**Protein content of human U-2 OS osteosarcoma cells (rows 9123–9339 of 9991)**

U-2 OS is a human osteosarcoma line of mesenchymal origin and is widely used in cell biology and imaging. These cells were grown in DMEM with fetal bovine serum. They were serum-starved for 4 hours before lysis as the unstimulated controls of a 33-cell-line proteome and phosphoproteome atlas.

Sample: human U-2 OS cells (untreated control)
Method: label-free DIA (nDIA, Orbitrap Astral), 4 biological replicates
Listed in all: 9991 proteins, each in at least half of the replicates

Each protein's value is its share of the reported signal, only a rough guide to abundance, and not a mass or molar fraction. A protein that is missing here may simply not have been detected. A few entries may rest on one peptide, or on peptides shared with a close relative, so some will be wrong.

9123. SMIM19 – Small integral membrane protein 19 — 2.2 ppm
9124. FUOM – Fucose mutarotase — 2.2 ppm
9125. SGSM3 – Small G protein signaling modulator 3 — 2.2 ppm
9126. PTPRU – Receptor-type tyrosine-protein phosphatase U — 2.2 ppm
9127. TRAPPC14 – Trafficking protein particle complex subunit 14 — 2.2 ppm
9128. RNF145 – RING finger protein 145 — 2.2 ppm
9129. CISD3 – CDGSH iron-sulfur domain-containing protein 3, mitochondrial — 2.2 ppm
9130. RLIM – E3 ubiquitin-protein ligase RLIM — 2.2 ppm
9131. CHST4 – Carbohydrate sulfotransferase 4 — 2.2 ppm
9132. NEMP2 – Nuclear envelope integral membrane protein 2 — 2.2 ppm
9133. CDC14A – Dual specificity protein phosphatase CDC14A — 2.2 ppm
9134. GPRC5B – G-protein coupled receptor family C group 5 member B — 2.2 ppm, detected in 2 of 4
9135. GMFG – Glia maturation factor gamma — 2.2 ppm
9136. PABPC5 – Polyadenylate-binding protein 5 — 2.2 ppm
9137. AFAP1L1 – Actin filament-associated protein 1-like 1 — 2.2 ppm
9138. PMAIP1 – Phorbol-12-myristate-13-acetate-induced protein 1 — 2.2 ppm
9139. NADK – NAD kinase — 2.2 ppm
9140. GNB5 – Guanine nucleotide-binding protein subunit beta-5 — 2.1 ppm
9141. FRS2 – Fibroblast growth factor receptor substrate 2 — 2.1 ppm
9142. SMPDL3A – Cyclic GMP-AMP phosphodiesterase SMPDL3A — 2.1 ppm
9143. GUCY1A2 – Guanylate cyclase soluble subunit alpha-2 — 2.1 ppm
9144. ADCY9 – Adenylate cyclase type 9 — 2.1 ppm
9145. ZC3H12A – Endoribonuclease ZC3H12A — 2.1 ppm
9146. SSBP2 – Single-stranded DNA-binding protein 2 — 2.1 ppm
9147. C9orf40 – Uncharacterized protein C9orf40 — 2.1 ppm
9148. ADGRL3 – Adhesion G protein-coupled receptor L3 — 2.1 ppm
9149. CT45A10 – Cancer/testis antigen family 45 member A10 — 2.1 ppm
9150. CEP63 – Centrosomal protein of 63 kDa — 2.1 ppm
9151. LUM – Lumican — 2.1 ppm
9152. FREM2 – FRAS1-related extracellular matrix protein 2 — 2.1 ppm
9153. ADSS1 – Adenylosuccinate synthetase isozyme 1 — 2.1 ppm
9154. INO80D – INO80 complex subunit D — 2.1 ppm
9155. PBX3 – Pre-B-cell leukemia transcription factor 3 — 2.1 ppm
9156. TSPYL2 – Testis-specific Y-encoded-like protein 2 — 2.1 ppm
9157. VCF1 – Protein VCF1 — 2.1 ppm
9158. CCPG1 – Cell cycle progression protein 1 — 2.1 ppm
9159. ZDBF2 – DBF4-type zinc finger-containing protein 2 — 2.1 ppm
9160. MIGA2 – Mitoguardin 2 — 2.1 ppm
9161. SMIM1 – Small integral membrane protein 1 — 2.1 ppm
9162. COL9A2 – Collagen alpha-2(IX) chain — 2.1 ppm
9163. SDHAF1 – Succinate dehydrogenase assembly factor 1, mitochondrial — 2.1 ppm
9164. JADE2 – E3 ubiquitin-protein ligase Jade-2 — 2.1 ppm
9165. ZNF566 – Zinc finger protein 566 — 2.1 ppm, detected in 3 of 4
9166. TFDP3 – Transcription factor Dp family member 3 — 2.1 ppm
9167. PRICKLE1 – Prickle-like protein 1 — 2.1 ppm
9168. GXYLT2 – Glucoside xylosyltransferase 2 — 2.1 ppm
9169. ZBTB24 – Zinc finger and BTB domain-containing protein 24 — 2.1 ppm
9170. BHLHE40 – Class E basic helix-loop-helix protein 40 — 2.1 ppm
9171. DNAJC15 – DnaJ homolog subfamily C member 15 — 2.1 ppm
9172. MCOLN3 – Mucolipin-3 — 2.1 ppm, detected in 3 of 4
9173. GATA4 – Transcription factor GATA-4 — 2.1 ppm
9174. RNF217 – E3 ubiquitin-protein ligase RNF217 — 2.1 ppm
9175. SAMD11 – Sterile alpha motif domain-containing protein 11 — 2.1 ppm
9176. MLF1 – Myeloid leukemia factor 1 — 2.1 ppm
9177. PIM1 – Serine/threonine-protein kinase pim-1 — 2.1 ppm
9178. KMT5B – Histone-lysine N-methyltransferase KMT5B — 2.1 ppm
9179. B3GALNT2 – UDP-GalNAc:beta-1,3-N-acetylgalactosaminyltransferase 2 — 2.1 ppm
9180. KCTD6 – BTB/POZ domain-containing protein KCTD6 — 2.1 ppm
9181. MANSC1 – MANSC domain-containing protein 1 — 2.1 ppm
9182. RTKN2 – Rhotekin-2 — 2.1 ppm
9183. TRMT12 – tRNA wybutosine-synthesizing protein 2 homolog — 2.1 ppm
9184. KLHL20 – Kelch-like protein 20 — 2.1 ppm
9185. ZHX1-C8orf76 – Zinc fingers and homeoboxes protein 1, isoform 2 — 2.1 ppm
9186. ZBED5 – Zinc finger BED domain-containing protein 5 — 2 ppm
9187. METTL25 – Probable methyltransferase-like protein 25 — 2 ppm
9188. APBA1 – Amyloid-beta A4 precursor protein-binding family A member 1 — 2 ppm
9189. MKS1 – Tectonic-like complex member MKS1 — 2 ppm
9190. KLF12 – Krueppel-like factor 12 — 2 ppm
9191. NAV2 – Neuron navigator 2 — 2 ppm
9192. FAM117A – Protein FAM117A — 2 ppm
9193. CEP162 – Centrosomal protein of 162 kDa — 2 ppm
9194. MFSD9 – Major facilitator superfamily domain-containing protein 9 — 2 ppm
9195. CAMKMT – Calmodulin-lysine N-methyltransferase — 2 ppm
9196. CRISPLD1 – Cysteine-rich secretory protein LCCL domain-containing 1 — 2 ppm, detected in 3 of 4
9197. TRAF3 – TNF receptor-associated factor 3 — 2 ppm
9198. WNT11 – Protein Wnt-11 — 2 ppm
9199. TRAF5 – TNF receptor-associated factor 5 — 2 ppm
9200. NAALAD2 – N-acetylated-alpha-linked acidic dipeptidase 2 — 2 ppm
9201. S1PR3 – Sphingosine 1-phosphate receptor 3 — 2 ppm
9202. SALL1 – Sal-like protein 1 — 2 ppm
9203. CCDC85B – Coiled-coil domain-containing protein 85B — 2 ppm, detected in 3 of 4
9204. NAT9 – Alpha/beta-tubulin-N-acetyltransferase 9 — 2 ppm
9205. EXO5 – Exonuclease V — 2 ppm
9206. C1QTNF2 – Complement C1q tumor necrosis factor-related protein 2 — 2 ppm
9207. NFKBIL1 – NF-kappa-B inhibitor-like protein 1 — 2 ppm
9208. KIAA1586 – E3 SUMO-protein ligase KIAA1586 — 2 ppm
9209. RCHY1 – RING finger and CHY zinc finger domain-containing protein 1 — 2 ppm
9210. USP35 – Ubiquitin carboxyl-terminal hydrolase 35 — 2 ppm
9211. NPHP1 – Nephrocystin-1 — 2 ppm
9212. MAGEA12 – Melanoma-associated antigen 12 — 2 ppm
9213. KLHL2 – Kelch-like protein 2 — 2 ppm
9214. PGBD5 – PiggyBac transposable element-derived protein 5 — 2 ppm
9215. TTLL4 – Tubulin monoglutamylase TTLL4 — 2 ppm
9216. EP400P1 – Putative EP400-like protein — 2 ppm
9217. VPS9D1 – VPS9 domain-containing protein 1 — 2 ppm
9218. ITGB3BP – Centromere protein R — 2 ppm
9219. GALNT4 – Polypeptide N-acetylgalactosaminyltransferase 4 — 2 ppm
9220. TNFAIP1 – BTB/POZ domain-containing adapter for CUL3-mediated RhoA degradation protein 2 — 2 ppm
9221. FKBP1B – Peptidyl-prolyl cis-trans isomerase FKBP1B — 2 ppm
9222. MAML2 – Mastermind-like protein 2 — 2 ppm
9223. TBC1D8B – TBC1 domain family member 8B — 2 ppm
9224. ZNF711 – Zinc finger protein 711 — 2 ppm
9225. SH3RF2 – E3 ubiquitin-protein ligase SH3RF2 — 2 ppm
9226. ARL5A – ADP-ribosylation factor-like protein 5A — 2 ppm
9227. LPL – Lipoprotein lipase — 2 ppm
9228. PAIP2B – Polyadenylate-binding protein-interacting protein 2B — 2 ppm
9229. LRIG1 – Leucine-rich repeats and immunoglobulin-like domains protein 1 — 2 ppm
9230. MND1 – Meiotic nuclear division protein 1 homolog — 2 ppm
9231. KAT2B – Histone acetyltransferase KAT2B — 2 ppm
9232. TTC3 – E3 ubiquitin-protein ligase TTC3 — 2 ppm
9233. FOXO3 – Forkhead box protein O3 — 2 ppm
9234. FOXD1 – Forkhead box protein D1 — 2 ppm
9235. SLF2 – SMC5-SMC6 complex localization factor protein 2 — 2 ppm
9236. HMGXB3 – HMG domain-containing protein 3 — 2 ppm
9237. ATXN7L3 – Ataxin-7-like protein 3 — 2 ppm
9238. GP6 – Platelet glycoprotein VI — 1.9 ppm
9239. H2AC18 – Histone H2A type 2-A — 1.9 ppm
9240. SPIN3 – Spindlin-3 — 1.9 ppm
9241. LCAT – Phosphatidylcholine-sterol acyltransferase — 1.9 ppm, detected in 2 of 4
9242. MFSD5 – Molybdate-anion transporter — 1.9 ppm
9243. BFAR – Bifunctional apoptosis regulator — 1.9 ppm
9244. ZNF358 – Zinc finger protein 358 — 1.9 ppm
9245. DEDD – Death effector domain-containing protein — 1.9 ppm
9246. NPTXR – Neuronal pentraxin receptor — 1.9 ppm
9247. PHLDB3 – Pleckstrin homology-like domain family B member 3 — 1.9 ppm
9248. FAM219B – Protein FAM219B — 1.9 ppm
9249. UPP2 – Uridine phosphorylase 2 — 1.9 ppm
9250. PGAP1 – GPI inositol-deacylase — 1.9 ppm
9251. APBA2 – Amyloid-beta A4 precursor protein-binding family A member 2 — 1.9 ppm
9252. WSB2 – WD repeat and SOCS box-containing protein 2 — 1.9 ppm
9253. MBD6 – Methyl-CpG-binding domain protein 6 — 1.9 ppm
9254. ZSWIM1 – Zinc finger SWIM domain-containing protein 1 — 1.9 ppm
9255. AFMID – Kynurenine formamidase — 1.9 ppm
9256. CHSY3 – Chondroitin sulfate synthase 3 — 1.9 ppm
9257. HMCN2 – Hemicentin-2 — 1.9 ppm, detected in 2 of 4
9258. PCDHGB2 – Protocadherin gamma-B2 — 1.9 ppm
9259. TMEM98 – Transmembrane protein 98 — 1.9 ppm
9260. SCN5A – Sodium channel protein type 5 subunit alpha — 1.9 ppm
9261. ABCG1 – ATP-binding cassette sub-family G member 1 — 1.9 ppm
9262. PARD3B – Partitioning defective 3 homolog B — 1.9 ppm
9263. CDKN2A – Cyclin-dependent kinase inhibitor 2A — 1.9 ppm
9264. TRMT10B – tRNA methyltransferase 10 homolog B — 1.9 ppm
9265. MSANTD4 – Myb/SANT-like DNA-binding domain-containing protein 4 — 1.9 ppm
9266. FSIP2 – Fibrous sheath-interacting protein 2 — 1.9 ppm
9267. HDX – Highly divergent homeobox — 1.9 ppm, detected in 3 of 4
9268. ZNF518A – Zinc finger protein 518A — 1.9 ppm
9269. WDR53 – WD repeat-containing protein 53 — 1.9 ppm
9270. TJP3 – Tight junction protein ZO-3 — 1.9 ppm
9271. CABLES2 – CDK5 and ABL1 enzyme substrate 2 — 1.9 ppm
9272. COA8 – Cytochrome c oxidase assembly factor 8 — 1.9 ppm
9273. CTC1 – CST complex subunit CTC1 — 1.9 ppm
9274. TMEM51 – Transmembrane protein 51 — 1.9 ppm
9275. TMEM35B – Transmembrane protein 35B — 1.9 ppm
9276. CEP89 – Centrosomal protein of 89 kDa — 1.9 ppm
9277. EFR3B – Protein EFR3 homolog B — 1.9 ppm
9278. HCK – Tyrosine-protein kinase HCK — 1.9 ppm
9279. LSM11 – U7 snRNA-associated Sm-like protein LSm11 — 1.9 ppm
9280. GNPTAB – N-acetylglucosamine-1-phosphotransferase subunits alpha/beta — 1.9 ppm
9281. ABCB11 – Bile salt export pump — 1.9 ppm
9282. TRAM1L1 – Translocating chain-associated membrane protein 1-like 1 — 1.9 ppm
9283. ZFPM1 – Zinc finger protein ZFPM1 — 1.9 ppm
9284. ZNF623 – Zinc finger protein 623 — 1.9 ppm
9285. TRIM68 – E3 ubiquitin-protein ligase TRIM68 — 1.9 ppm
9286. TTC31 – Tetratricopeptide repeat protein 31 — 1.9 ppm
9287. IQCJ-SCHIP1 – IQCJ-SCHIP1 readthrough transcript protein — 1.9 ppm
9288. TYSND1 – Peroxisomal leader peptide-processing protease — 1.9 ppm
9289. AMER1 – APC membrane recruitment protein 1 — 1.9 ppm
9290. PLXNA2 – Plexin-A2 — 1.9 ppm
9291. CEP164 – Centrosomal protein of 164 kDa — 1.8 ppm
9292. RTL6 – Retrotransposon Gag-like protein 6 — 1.8 ppm
9293. C1QL4 – Complement C1q-like protein 4 — 1.8 ppm
9294. SKIL – Ski-like protein — 1.8 ppm
9295. ERVK3-1 – Endogenous retrovirus group K3 member 1 — 1.8 ppm
9296. FOXO6 – Forkhead box protein O6 — 1.8 ppm
9297. AFG1L – AFG1-like ATPase — 1.8 ppm
9298. LRRC8B – Volume-regulated anion channel subunit LRRC8B — 1.8 ppm
9299. SHANK1 – SH3 and multiple ankyrin repeat domains protein 1 — 1.8 ppm
9300. CCSAP – Centriole, cilia and spindle-associated protein — 1.8 ppm
9301. ODAD4 – Outer dynein arm-docking complex subunit 4 — 1.8 ppm, detected in 3 of 4
9302. TMEM40 – Transmembrane protein 40 — 1.8 ppm
9303. POLR3GL – DNA-directed RNA polymerase III subunit RPC7-like — 1.8 ppm
9304. FANCM – Fanconi anemia group M protein — 1.8 ppm
9305. SLC4A8 – Electroneutral sodium bicarbonate exchanger 1 — 1.8 ppm
9306. ZCCHC14 – Zinc finger CCHC domain-containing protein 14 — 1.8 ppm
9307. FAM185A – Protein FAM185A — 1.8 ppm
9308. TBC1D8 – TBC1 domain family member 8 — 1.8 ppm, detected in 3 of 4
9309. MPHOSPH9 – M-phase phosphoprotein 9 — 1.8 ppm
9310. WNK2 – Serine/threonine-protein kinase WNK2 — 1.8 ppm
9311. SUGCT – Succinyl-CoA:glutarate CoA-transferase — 1.8 ppm
9312. SLC25A39 – Mitochondrial glutathione transporter SLC25A39 — 1.8 ppm
9313. ZNF829 – Zinc finger protein 829 — 1.8 ppm
9314. CRY1 – Cryptochrome-1 — 1.8 ppm
9315. SIX1 – Homeobox protein SIX1 — 1.8 ppm
9316. KMT2E – Inactive histone-lysine N-methyltransferase 2E — 1.8 ppm
9317. PIGQ – Phosphatidylinositol N-acetylglucosaminyltransferase subunit Q — 1.8 ppm
9318. PSEN2 – Presenilin-2 — 1.8 ppm
9319. GPAT2 – Glycerol-3-phosphate acyltransferase 2, mitochondrial — 1.8 ppm
9320. FAM135A – Protein FAM135A — 1.8 ppm
9321. FER1L6 – Fer-1-like protein 6 — 1.8 ppm
9322. LEPROTL1 – Leptin receptor overlapping transcript-like 1 — 1.8 ppm
9323. NTN1 – Netrin-1 — 1.8 ppm
9324. SMAGP – Small cell adhesion glycoprotein — 1.8 ppm
9325. JDP2 – Jun dimerization protein 2 — 1.7 ppm
9326. CDH24 – Cadherin-24 — 1.7 ppm
9327. WDFY2 – WD repeat and FYVE domain-containing protein 2 — 1.7 ppm
9328. CFAP418 – Cilia- and flagella-associated protein 418 — 1.7 ppm
9329. COL3A1 – Collagen alpha-1(III) chain — 1.7 ppm
9330. PTPRN2 – Receptor-type tyrosine-protein phosphatase N2 — 1.7 ppm
9331. SPIRE2 – Protein spire homolog 2 — 1.7 ppm
9332. NOS1 – Nitric oxide synthase 1 — 1.7 ppm
9333. FAM13B – Protein FAM13B — 1.7 ppm
9334. LRFN1 – Leucine-rich repeat and fibronectin type III domain-containing protein 1 — 1.7 ppm
9335. METTL22 – Methyltransferase-like protein 22 — 1.7 ppm
9336. TPK1 – Thiamine pyrophosphokinase 1 — 1.7 ppm
9337. PHLPP1 – PH domain leucine-rich repeat-containing protein phosphatase 1 — 1.7 ppm
9338. ASB8 – Ankyrin repeat and SOCS box protein 8 — 1.7 ppm
9339. ZNF184 – Zinc finger protein 184 — 1.7 ppm